# Schizosaccharomyces pombe ER protein translocation subcomplex subunit sec67 (sec67)

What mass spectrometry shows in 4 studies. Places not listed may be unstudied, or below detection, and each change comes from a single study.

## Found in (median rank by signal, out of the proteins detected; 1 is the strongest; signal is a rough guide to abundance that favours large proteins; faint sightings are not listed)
* cultured cells [rank 1300 of 2400 (3 studies, 1100 to 1500)]

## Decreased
* Schizosaccharomyces pombe whole-cell lysates; phosphate-free medium for 12 h vs before starvation: 1.4-fold
* Schizosaccharomyces pombe whole-cell lysates; phosphate-free medium for 24 h vs before starvation: 1.7-fold